## ACSL4 (acyl-CoA synthetase long-chain family member 4), Equus caballus [ENSECAP00000014924]

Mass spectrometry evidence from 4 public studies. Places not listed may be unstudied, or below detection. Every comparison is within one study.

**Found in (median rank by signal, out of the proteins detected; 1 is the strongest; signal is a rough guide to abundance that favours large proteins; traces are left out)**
* myofibroblasts | #1400 of 3200 (1 study)
* right atrium | #1800 of 4800 (1 study)
* right ventricle | #1900 of 4600 (1 study)
* left atrium | #1900 of 3800 (2 studies, 1600 to 2100)
* left ventricle | #2100 of 4500 (1 study)
* superficial digital flexor tendon | #2600 of 4600 (1 study)